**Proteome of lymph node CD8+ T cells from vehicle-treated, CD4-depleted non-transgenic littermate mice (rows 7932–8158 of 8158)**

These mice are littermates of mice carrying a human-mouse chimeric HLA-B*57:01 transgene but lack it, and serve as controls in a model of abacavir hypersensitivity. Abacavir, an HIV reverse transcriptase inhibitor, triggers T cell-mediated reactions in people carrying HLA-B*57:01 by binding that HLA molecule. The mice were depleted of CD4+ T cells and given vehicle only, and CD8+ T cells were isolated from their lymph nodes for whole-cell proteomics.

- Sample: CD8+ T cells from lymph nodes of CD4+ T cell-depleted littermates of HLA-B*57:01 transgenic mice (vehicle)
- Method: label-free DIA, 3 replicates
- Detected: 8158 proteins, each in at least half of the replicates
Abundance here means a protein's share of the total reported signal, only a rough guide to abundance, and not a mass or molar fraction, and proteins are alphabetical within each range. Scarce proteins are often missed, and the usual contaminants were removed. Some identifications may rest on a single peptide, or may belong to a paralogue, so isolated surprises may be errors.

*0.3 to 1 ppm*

- Abhd14a
- Acot1/Acot3
- Adck2
- Adrb2
- Amd2/Amd1
- Ammecr1
- Arhgap39
- Arl13b
- Avpi1
- Baiap3
- Bmp7/Bmp5
- Btbd10
- Btbd6
- Btrc
- C1qa
- Ccnb1
- Ccpg1
- Cd160
- Ceacam1
- Cln3
- Clock
- Csgalnact2
- Ctnnb1
- Cxcr5
- Cyp1b1
- Dnal4
- Dtwd1
- E2f3
- Edem2
- Eeig2
- Emp3
- Fam13b
- Fam78a
- Fancg
- Fancl
- Fdx1
- Fkbp10
- Frmd6
- Gprasp3
- H2-Q10
- Hemgn
- Higd2a
- Il15ra
- Inpp5e
- Insr
- Kank2
- Kremen1
- Leng9
- Lins1
- Lpar5
- Lrr1
- Lrrc8d
- Ltc4s
- Ly96
- Maged1
- Mast2
- Mettl4
- Mfng
- Midn
- Neu3
- Numbl
- Obp2a
- Orai3
- Ormdl3
- P01786 (Ig heavy chain V region MOPC 47A)
- P3h1
- Pet100
- Pla2g4a
- Plekhb2
- Plk1
- Pmf1
- Polr2j
- Ppm1l
- Ppp1r16b
- Prss12
- Psenen
- Pskh1
- Q8C3W1 (Uncharacterized protein C1orf198 homolog)
- Q9DAY5 (UPF0669 protein C6orf120 homolog)
- Rab11fip5
- Rad52
- Rassf7
- Rbm18
- Rfng
- Rhbdd2
- Rnf41
- Samd3
- Sec22c
- Selenom
- Setmar
- Sgo1
- Sh3gl3
- Skil
- Slc39a9
- Slc4a1
- Smim7
- Smpd1
- Snx16
- Tanc2
- Tgfbr3
- Tgoln1
- Tmem120b
- Tmem62
- Tnfaip1
- Trappc6a
- Trps1
- Tspan2
- Ube2q2
- Usp54
- Usp6nl
- Zfhx2
- Znf142
- Znf271
- Znf467
- Znf569
- Znf691
- Zswim3

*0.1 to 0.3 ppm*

- Abhd4
- Acer3
- Alkbh2
- Ankrd13d
- Anks3
- Apbb1
- Armc9
- Aspn
- Atp1a3
- Atp5mk
- Atrn
- Bub1b
- Caskin2
- Ccdc167
- Ccdc66
- Cd101
- Chst2
- Cited2
- Ckap2
- Cln8
- Crcp
- Crtap
- Csad
- Cyb561d2
- Dolk
- Ect2
- Ephx2
- F2
- Fam114a1
- Fignl1
- Firrm
- Fkbp7
- Fkbp9
- Fndc3b
- Gpatch3
- Gpsm2
- Grik4
- Habp2
- Hps4
- Id2
- Immp1l
- Kbtbd8
- Kifc3
- Lamb1
- Lrrc8b
- Mboat1
- Mfhas1
- Mmp25
- Mt2
- Myl9
- Naa60
- Naprt
- Nid2
- Nuf2
- Nufip1
- Nus1
- Orc6
- Osbpl1a
- Osgepl1
- P01804 (Ig heavy chain V-III region HPC76)
- Plau
- Plvap
- Plxdc2
- Plxnc1
- Pomt2
- Ppp1r15b
- Psmg3
- Pter
- Q9CQ90 (Uncharacterized protein C9orf85 homolog)
- Rab11fip2
- Rbpms
- Rell1
- Rpgrip1
- Sall2
- Sh2b3
- Slc20a1
- Slc26a6
- Slc36a1
- Spint2
- Tef
- Tmed8
- Tmem50b
- Tnfrsf1a
- Tspan7
- Tube1
- Ust
- Utf1
- Wdr62
- Xk
- Ypel3
- Zfp11
- Zfp41
- Znf426
- Zscan20
- Zswim9

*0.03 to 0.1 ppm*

- Atp23
- Cdkn2d
- Cercam
- Epn2
- Ip6k2
- Kiaa1328
- Mapk10
- Mr1
- Nectin2
- Nqo1
- Nr4a1
- Rhbdd1
- Src
- Zdhhc9

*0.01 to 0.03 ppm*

- Trim2